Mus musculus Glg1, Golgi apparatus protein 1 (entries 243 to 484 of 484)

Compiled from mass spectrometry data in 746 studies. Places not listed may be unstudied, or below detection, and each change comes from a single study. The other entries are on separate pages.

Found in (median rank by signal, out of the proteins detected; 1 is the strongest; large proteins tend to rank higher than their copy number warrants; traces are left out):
• olfactory bulb; #1700 of 5200 (2 studies, 1600 to 1700)
• back skin; #1400 of 3600 (1 study)
• glomerulus; #1500 of 4200 (5 studies, 400 to 1600)
• spleen T cells; #1400 of 3300 (1 study)
• neuroblastoma tumor; #2100 of 8200 (2 studies, 1200 to 3100)
• muscle satellite cells; #1200 of 2700 (1 study)
• immortalized macrophages; #1400 of 3400 (2 studies, 870 to 2000)
• saliva; #1300 of 2700 (1 study)
• CD8+ T cells; #2000 of 6600 (13 studies, middle half 1400 to 2200)
• granulosa cells; #1400 of 3200 (1 study)
• Paneth cells; #1700 of 4600 (1 study)
• pancreatic cancer organoids; #1800 of 5100 (1 study)
• round spermatids; #2000 of 6100 (2 studies, 1600 to 2300)
• blastocyst; #1600 of 4200 (1 study)
• small cell lung cancer cells; #1900 of 5700 (1 study)
• Paneth cells (Mus musculus with Salmonella enterica); #1700 of 4600 (1 study)
• full-grown oocytes; #1600 of 3800 (2 studies, 1300 to 1900)
• natural killer cells; #1800 of 4600 (2 studies, 1700 to 1900)
• spinal cord; #1900 of 5300 (2 studies, 1800 to 2000)
• cortex; #2000 of 5400 (2 studies, 1900 to 2000)
• hippocampal slice culture; #1100 of 1800 (1 study)
• blood myeloid cells; #2100 of 6000 (1 study)
• preMegE bone marrow progenitors; #1700 of 4200 (1 study)
• hematopoietic progenitor cells; #2200 of 6600 (1 study)
• cerebrospinal fluid; #1200 of 1900 (2 studies, 1100 to 1200)
• oocytes; #1600 of 3700 (3 studies, 300 to 1700)
• gonadal adipose tissue; #2200 of 6400 (1 study)
• BMA3.1A7 cells; #2000 of 5500 (1 study)
• heart infarct border zone; #1500 of 2900 (1 study)
• sciatic nerve; #2200 of 6400 (5 studies, 270 to 3000)
• subcutaneous white adipose tissue; #2200 of 6100 (3 studies, 1800 to 2400)
• splenic CD4+ T cells; #1100 of 1700 (1 study)
• Pfa1 embryonic fibroblasts; #1200 of 1900 (1 study)
• corpus callosum; #2000 of 5100 (2 studies, 1700 to 2300)
• primary hepatocytes; #2000 of 4900 (2 studies, 1600 to 2400)
• striatum; #2300 of 6100 (6 studies, 740 to 3000)
• quadriceps muscle; #2000 of 4700 (2 studies, 1900 to 2100)
• lung tumor-derived cells; #1300 of 1800 (1 study)
• medial prefrontal cortex; #1500 of 2400 (1 study)
• pancreatic cancer cells; #2500 of 7100 (1 study)
• skeletal muscle; #1900 of 3800 (9 studies, middle half 1200 to 2200)
• liver; #2200 of 5300 (66 studies, middle half 1500 to 2900)
• brown adipose tissue; #2100 of 4700 (7 studies, 780 to 2900)
• lung adenocarcinoma cells; #2300 of 5500 (1 study)
• renal proximal tubule cells; #1400 of 2000 (1 study)
• kidney (Mus musculus with Mouse kidney parvovirus); #1400 of 2100 (1 study)
• nucleus accumbens; #2000 of 3600 (2 studies, 1200 to 2700)
• gastrocnemius muscle; #2200 of 4700 (2 studies, 2100 to 2400)
• adipose tissue; #2700 of 6500 (1 study)
• morula; #1900 of 3300 (1 study)
• dentate gyrus; #2400 of 4700 (1 study)
• peripheral nerve; #2000 of 2900 (1 study)
• soleus muscle; #2600 of 4900 (4 studies, 2000 to 3100)
• muscle-tendon junction; #2300 of 3400 (1 study)
• midbrain; #3200 of 5100 (1 study)
• LM3 cells; #3400 of 5800 (1 study)
• mast cells; #3800 of 6600 (1 study)

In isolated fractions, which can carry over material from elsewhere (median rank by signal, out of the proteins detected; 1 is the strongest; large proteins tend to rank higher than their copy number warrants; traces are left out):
• COPI vesicles; #2 of 560 (1 study)
• embryonic stem cells, cell surface; #28 of 1000 (1 study)
• GT1-7 cells, mitochondria; #61 of 3400 (1 study)
• placenta, extracellular vesicles; #40 of 1200 (1 study)
• spleen, integral membranes; #67 of 2200 (1 study)
• kidney, integral membranes; #69 of 1700 (1 study)
• intestine, integral membranes; #73 of 1900 (1 study)
• neocortex, polysomes; #110 of 2000 (1 study)
• brain, membranes; #170 of 4300 (2 studies, 100 to 240)
• M1 myeloid leukemia cells, cell surface; #76 of 800 (1 study)
• T-cell blasts, exosomes; #170 of 3100 (1 study)
• splenic dendritic cells, plasma membrane; #110 of 1400 (1 study)
• lung, extracellular vesicles; #160 of 2600 (1 study)
• embryonic fibroblasts, cell surface; #76 of 570 (1 study)
• prostate dorsolateral lobe, extracellular matrix; #110 of 1200 (1 study)
• MC3T3-E1 cells, matrix vesicles; #170 of 1600 (1 study)
• hippocampus, synaptosomes; #300 of 4800 (3 studies, 100 to 900)
• primary myoblasts, cytoplasm; #290 of 3800 (1 study)
• heart, membranes; #330 of 4900 (1 study)
• GT1-7 cells, light organelle pellet; #280 of 3500 (1 study)
• neocortex, 80S ribosomes; #230 of 2200 (1 study)
• urinary bladder, integral membranes; #210 of 1800 (1 study)
• cerebral cortex, cytosol; #450 of 8200 (1 study)
• lung, integral membranes; #240 of 2200 (1 study)
• kidney, extracted fraction; #270 of 2300 (1 study)
• splenic dendritic cells, intracellular compartment; #220 of 1500 (1 study)
• brain, synaptosomes; #250 of 1800 (1 study)
• tail tendon, soluble fraction; #300 of 2600 (1 study)
• adipocytes, extracellular vesicles; #250 of 1800 (1 study)
• cerebral cortex, synaptosomes; #510 of 6400 (2 studies, 260 to 760)
• forebrain, integral membranes; #280 of 1900 (1 study)
• iKras PDAC cells, RNA-bound proteins (OOPS interface); #310 of 2200 (1 study)
• mesothelial cells, membranes; #540 of 6000 (1 study)
• heart left ventricle, soluble fraction; #440 of 3800 (1 study)
• dermal microvascular endothelial cells, extracellular vesicles; #420 of 3300 (1 study)
• brain, extracellular vesicles; #310 of 1700 (2 studies, 260 to 350)
• embryonic fibroblasts, membranes; #460 of 3700 (1 study)
• heart, integral membranes; #250 of 1100 (1 study)
• macrophages, ribosomes; #300 of 1400 (1 study)
• small intestinal epithelial cells, membranes; #650 of 6400 (1 study)
• bone marrow, membranes; #770 of 8500 (1 study)
• cortical cultures, culture medium (Mus musculus with Human alphaherpesvirus 1); #460 of 2600 (1 study)
• embryonic stem cells, chromatin; #520 of 3200 (2 studies, 76 to 970)
• liver, extracellular matrix; #500 of 2800 (1 study)
• brown adipocytes, mitochondria; #540 of 3200 (1 study)
• tail tendon, high salt/SDS extract; #320 of 1100 (1 study)
• hippocampus, cytosol; #840 of 7800 (1 study)
• T-cell blasts, T-cell immunological synaptosomes; #560 of 3300 (1 study)
• embryonic stem cells, nuclear extract; #570 of 3200 (2 studies, 420 to 720)
• heart, mitochondria; #450 of 2000 (1 study)
• kidney tubular epithelial cells, mitochondria; #380 of 1400 (1 study)
• frontal cortex, synaptosomes; #580 of 3000 (1 study)
• testis, 80S ribosomes; #410 of 1400 (1 study)
• C2C12 cells, nucleus; #930 of 5800 (1 study)
• embryonic fibroblasts, chromatin gradient fraction 2; #550 of 1900 (1 study)
• pluripotent stem cells, chromatin; #940 of 5600 (1 study)
• kidney, nuclear extract; #1100 of 7200 (1 study)
• cortical neuron soma, soma; #970 of 5800 (1 study)
• SCLC cells, extracellular vesicles; #610 of 2300 (1 study)
• stem cells, chromatin; #870 of 4600 (1 study)
• J774 macrophages, light membranes; #750 of 3100 (1 study)
• spinal cord, insoluble fraction; #860 of 3800 (1 study)
• retina, membranes; #910 of 4200 (1 study)
• cerebellum, synaptic membranes; #780 of 3000 (1 study)
• prefrontal cortex, synaptic membranes; #800 of 3100 (1 study)
• lung, nuclear extract; #1200 of 7400 (1 study)
• 8661 pancreatic cancer cells, culture medium; #750 of 2600 (1 study)
• 9091 pancreatic cancer cells, culture medium; #800 of 2700 (1 study)
• MH-S cells, extracellular vesicles; #1000 of 4300 (1 study)
• epiblast stem cells, chromatin; #990 of 4000 (1 study)
• E0771 LM2 cells, plasma membrane; #960 of 3300 (1 study)
• cerebral cortex, synaptoneurosomes; #1600 of 8600 (1 study)
• liver, cytoplasm; #1500 of 6600 (1 study)
• pancreas, soluble fraction; #1100 of 4000 (1 study)
• C2C12 cells, cytoplasm; #1500 of 6900 (1 study)
• early differentiated embryonic stem cells, chromatin; #1200 of 4200 (1 study)
• brain microvessels, microvascular fragments; #1800 of 9100 (1 study)
• gonadal white adipocytes, culture medium; #1800 of 6900 (1 study)
• embryonic stem cells, nucleus; #1800 of 6700 (1 study)
• striatum, synaptosomes; #2100 of 7800 (1 study)

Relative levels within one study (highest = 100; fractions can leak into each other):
• podocytes 100, mesangial cells 69, glomerular endothelial cells 46
• kidney 100, brain 70, liver 40
• intestinal crypt (Paneth cell-enriched) 100, intestinal smooth muscle 33, intestinal villus 30
• spleen 100, thymus 68, lung 20, kidney 18
• kidney 100, brain 61, liver 41
• large intestine 100, bone marrow 87, lung 85, stomach 84, down to liver 35
• dorsal root ganglion 100, dorsal spinal cord 24, paw skin 24, sciatic nerve 16
• fractions of neural stem cells: nucleus 100, whole 39, cytosol 15
• fractions of 4T1 cells: motile vesicles 100, 2800 g pellet 50, blebbisomes 12, large extracellular vesicles 9, down to small extracellular vesicles 8

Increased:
• adipocyte-derived extracellular vesicles from epididymal white adipose tissue of male C57BL/6J mice, isolated by size-exclusion chromatography; obese vs lean mice, SEC-isolated AdEVs: 2.5-fold (n=4)
• aorta segments of adult male Apoe-/- mice; angiotensin II infusion vs saline: 1.6-fold (n=48)
• aorta segments of adult male Ldlr-/- mice; angiotensin II infusion vs saline: 1.7-fold (n=48)
• blastocysts from C57BL/6J female x PWK/PhJ male mice, cultured in vitro from 8-cell embryos vs full-grown oocytes of C57BL/6J female mice; blastocyst vs full-grown oocyte: 2.1-fold (n=2)
• membrane fraction of bone marrow cells from INR leukemic mice co-cultured with bone marrow endothelial cells; Compound 27 Elovl1 inhibitor (7 days) vs vehicle: 1.6-fold (n=3)
• bone marrow-derived macrophages from mice; LPS (6 h) vs untreated, wild type: 2.3-fold (n=3)
• bone marrow-derived macrophages from mice; LPS (24 h) vs untreated, wild type: 5-fold (n=3)
• bone marrow-derived macrophages from mice; LPS (48 h) vs untreated, wild type: 5.1-fold (n=3)
• EpCAM+ colonic epithelial cells sorted from distal colon of C57BL/6 mice; wild-type C. rodentium-attached cells (6 dpi) vs uninfected: 1.5-fold (n=3)
• EpCAM+ colonic epithelial cells sorted from distal colon of C57BL/6 mice; CRM12 C. rodentium-attached cells (6 dpi) vs uninfected: 1.4-fold (n=3)
• mouse embryonic fibroblasts and early iPSC colonies during reprogramming with Yamanaka factors; CYLD-deficient vs wild-type, day 3 of reprogramming: 1.7-fold (n=3)
• immortalized mouse embryonic fibroblasts; Lonp1 siRNA knockdown vs non-targeting siRNA, both in Clpp knockout cells: 1.5-fold (n=3)
• epididymal visceral white adipose tissue of mice; 4 weeks high-fat diet then 4 weeks chow vs 8 weeks regular chow: 1.7-fold (n=5)
• femoral diaphysis of C57BL/6J mice flown on the International Space Station; microgravity vs artificial 1 g, both during spaceflight: 4.7-fold (n=5)
• mitochondria isolated from liver of adult C3H/HeJ mice; DEN-induced tumor vs saline-treated liver: 4.8-fold (n=8)
• mitochondria isolated from liver of adult C3H/HeJ mice; DEN-induced tumor vs nontumor tissue of DEN-treated mice: 2.5-fold (n=9)
• liver of male C57BL/6 mice; CCl4 vs olive oil control: 1.4-fold (n=3)
• livers of adult female mice after 24 h fasting; hepatocyte Tsc1 knockout with RagA GTP vs wild type: 1.3-fold (n=4)
• lung tissue of mice; bleomycin vs saline, in Vcan heterozygous mice: 1.7-fold (n=3)
• matrix vesicles isolated from extracellular matrix of MC3T3-E1 mouse osteoblast cultures; day 21 vs day 7 of osteogenic differentiation: 1.9-fold (n=3)
• mouse MH22a hepatoma cells; tirapazamine-resistant subline (kept in 5 µM tirapazamine) vs parental line: 1.4-fold (n=3)
• oocyte-like cells (mini-oocytes) induced in culture from mouse embryonic stem cells vs fully grown oocytes collected from ovaries of mice; 4F mini-oocytes (day 21) vs in vivo fully grown oocytes: 1.9-fold (n=3)
• oocyte-like cells (mini-oocytes) induced in culture from mouse embryonic stem cells vs fully grown oocytes collected from ovaries of mice; 8F mini-oocytes (day 21) vs in vivo fully grown oocytes: 2.1-fold (n=3)
• mouse NIH-3T3 fibroblasts; valinomycin with oleic acid vs valinomycin alone: quantified only in Valinomycin + oleic acid (n=3)
• primary myoblasts isolated from mouse gastrocnemius muscle and expanded in culture; ERK inhibitor (24 h) vs DMSO: 1.9-fold (n=3)
• serum-free conditioned medium of mouse RAW264.7 macrophage cells; DMXAA (4 h) vs DMSO: 8.4-fold (n=3)
• phagosomes isolated from RAW264.7 mouse macrophages; IFN-γ activation vs resting: 2.1-fold (n=3)
• outer nuclear layer of retinas from 2.5-month-old mice; rod-specific Vhl knockout vs control: 2.2-fold (n=6)
• flow-sorted splenic CD4+ T cells from Plasmodium chabaudi-infected mice at day 6 of infection; activated (CD11a-positive) vs control (CD11a-negative) CD4+ T cells, in P2rx7 knockout mice: 1.6-fold (n=3)
• tear fluid of C57BL/6 mice; female vs male, in aged mice: 2.2-fold (n=9)
• testis of 11-month-old male mice; human aromatase overexpression (AROM+) vs wild type: 1.7-fold (n=3)
• testes of adult mice; Mov10l1 conditional knockout vs littermate control: 1.7-fold (n=5)

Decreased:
• secreted proteins in concentrated culture supernatant of mouse 9091 pancreatic cancer cells; trametinib plus nintedanib (3 days) vs untreated: 1.7-fold (n=3)
• primary B cells from mouse lymph nodes; MYCi361 vs untreated, both activated: 5.5-fold (n=3)
• bone marrow-derived macrophages from C57BL/6 mice differentiated in culture with M-CSF; PGN4.9 nanoadjuvant vs no nanoadjuvant, in IL-4-polarised macrophages: 3.3-fold (n=3)
• brown adipose tissue of mice; 12 weeks high-fat diet vs chow diet, in wild type: 1.5-fold (n=4)
• brown adipose tissue of mice; Emc3 knockout vs floxed control: 2.3-fold (n=3)
• immortalized mouse embryonic fibroblasts; Clpp knockout vs control, both with non-targeting siRNA: 1.7-fold (n=3)
• post-nuclear supernatant of doxycycline-induced Cas9 mouse embryonic fibroblasts; Wdr7 knockout vs control sgRNA: 2.7-fold (n=4)
• mouse embryonic stem cells (E14TG2a) differentiated towards epiblast-like cells; 48 h of epiblast-like cell induction vs untreated: 1.8-fold (n=4)
• mouse embryonic stem cells (E14TG2a) differentiated towards epiblast-like cells; 72 h of epiblast-like cell induction vs untreated: 2-fold (n=4)
• mouse E14Tg2a embryonic stem cells; serum/LIF steady state vs 2iL ground state: 1.6-fold (n=3)
• mouse HL-1 cardiomyocyte cells; hypoxia (10% O2) 24 h vs normoxia: 5.2-fold (n=3)
• mouse HL-1 cardiomyocyte cells; hypoxia (10% O2) 48 h vs normoxia: 2.8-fold (n=3)
• immortalized adult-derived mouse microglial (IMG) cells; LPS (24 h) vs untreated, in wild type cells: 1.5-fold (n=3)
• immortalized adult-derived mouse microglial (IMG) cells; LPS (24 h) vs untreated, in Kdm5b knockout cells: 1.6-fold (n=3)
• immortalized mouse macrophages (wild type); LPS (24 h) vs untreated: 2-fold (n=3)
• kidney of C57BL/6J mice; 4 weeks vs 1 week of age: 1.6-fold (n=10)
• liver of male C57BL/6 mice; NPLC0393 vs no NPLC0393, both with CCl4: 1.4-fold (n=3)
• liver of C57BL/6J mice; 4 weeks vs 1 week of age: 1.8-fold (n=10)
• quiescent primary lung fibroblasts from mice, grown to confluence in culture; 450 mOsm/l medium vs 350 mOsm/l control, both at 37 °C: 1.4-fold (n=2)
• MutuDC dendritic cell line from mouse; CpG vs mock: 2-fold (n=3)
• mouse NIH-3T3 fibroblasts; valinomycin vs vehicle: quantified only in DMSO control (n=3)
• oocytes isolated from mouse ovaries; postnatal day 21 vs day 15: 2.2-fold (n=6)
• sorted male germ cells from mouse testis; early pachytene vs zygotene spermatocytes: 1.7-fold (n=3)
• in vitro differentiated Th17 T cells from mouse; Stat3 S727 mutant vs wild type: 3.1-fold (n=4)
• 24 h urine collections from adult LRP2(fl/fl);apoE-Cre mice; proximal tubule megalin deletion vs Cre-negative control, before cardiac arrest and CPR: 2.6-fold (n=2)

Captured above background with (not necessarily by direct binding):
• streptavidin pull-downs of V5-FZD4-BioID from mouse bEnd.3 brain endothelial cells vs streptavidin pull-downs of GFP-BioID from mouse bEnd.3 brain endothelial cells; FZD4-BioID pull-down vs GFP-BioID pull-down: quantified only in FZD4 bait (n=2)
• EU-RNA click-chemistry pull-downs from mouse embryonic stem cells; EU-labelled vs no-EU control, 0 h of NANOG degradation: 12-fold (n=3)
• EU-RNA click-chemistry pull-downs from mouse embryonic stem cells; EU-labelled vs no-EU control, 2 h of NANOG degradation: 11-fold (n=3)
• EU-RNA click-chemistry pull-downs from mouse embryonic stem cells; EU-labelled vs no-EU control, 6 h of NANOG degradation: 11-fold (n=3)
• immunoprecipitates from mouse hippocampus extract; anti-α1 IP vs anti-Gria2/3 control IP: 2.3-fold (n=4)

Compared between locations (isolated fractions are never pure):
• extracellular vesicles from mouse 4T1 breast cancer cells; MoVes vs small EVs: 14-fold higher (n=3)
• extracellular vesicles from mouse 4T1 breast cancer cells; MoVes vs large EVs: 9.1-fold higher (n=3)
• Mus musculus; brain capillary fraction vs whole brain lysate: 1.9-fold higher (n=4)
• Mus musculus; isolated brain endothelial cells vs full brain tissue: 1.8-fold higher (n=4)
• Mus musculus; dorsal spinal cord vs dorsal root ganglia: 4.1-fold lower (n=6)
• laser-capture microdissected regions of mouse small intestine; crypt region (Paneth cell-enriched) vs villi: 3.4-fold higher (n=3)
• laser-capture microdissected regions of mouse small intestine; crypt region (Paneth cell-enriched) vs smooth muscle: 2.9-fold higher (n=3)
• Mus musculus; kidney vs brain: 1.4-fold higher (n=2)
• Mus musculus; kidney vs brain: 1.6-fold higher (n=2)
• Mus musculus nuclear extract; kidney vs liver, ZT4: 4.3-fold higher (n=3)
• Mus musculus nuclear extract; kidney vs liver, ZT7: 3.8-fold higher (n=3)
• Mus musculus nuclear extract; kidney vs liver, ZT10: 2.6-fold higher (n=3)
• Mus musculus; liver vs brain: 1.7-fold lower (n=2)
• Mus musculus; liver vs brain: 1.5-fold lower (n=2)
• Mus musculus membranes; lung vs liver: 63-fold higher (n=3)
• Mus musculus nuclear extract; lung vs liver, ZT7: 3.1-fold higher (n=3)
• Mus musculus nuclear extract; lung vs liver, ZT10: 2.3-fold higher (n=3)
• Mus musculus; mesangial cells vs endothelial cells: 1.5-fold higher (n=5)
• mouse neural stem cells; nucleus vs whole cell input: 2.5-fold higher (n=4)
• mouse neural stem cells; nucleus vs cytosol: 6.8-fold higher (n=4)
• Mus musculus; sorted mast cells vs total peritoneal exudate cells: 1.8-fold lower (n=6)
• Mus musculus; podocytes vs endothelial cells: 2.2-fold higher (n=5)
• Mus musculus; preCFU-E vs preMegE, both wild type: 1.6-fold higher (n=3)
• Mus musculus; outer nuclear layer vs photoreceptor segments, in control mice: 2.1-fold higher (n=6)
• Mus musculus T-cell blasts; TIS vs parental cell lysate: 2.1-fold higher (n=3)
• Mus musculus T-cell blasts; exosomes vs parental cell lysate: 13-fold higher (n=3)
• Mus musculus T-cell blasts; TIS vs parental cell lysate: 9.3-fold higher (n=3)
• Mus musculus T-cell blasts; exosomes vs parental cell lysate: 2.6-fold higher (n=3)
• soleus muscle of mice, dissected into parts; tendon vs central muscle: 4.9-fold higher (n=4)
• soleus muscle of mice, dissected into parts; tendon vs muscle-tendon junction: 3.4-fold higher (n=4)
• Mus musculus; thymus vs spleen: 1.7-fold lower (n=3)

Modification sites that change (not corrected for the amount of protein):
• S52 O-GalNAc glycosylation (Q61543): submandibular gland of six-month-old male mice; Galnt3 knockout vs wild type: 1.5-fold lower (n=2)
• S710 phosphorylation (Q61543): mouse 3T3-L1 adipocytes differentiated in culture; dexamethasone vs untreated, both unstimulated: 2-fold lower (n=4)
• T39 O-GalNAc glycosylation (Q61543): submandibular gland of six-month-old male mice; Galnt3 knockout vs wild type: 1.7-fold lower (n=2)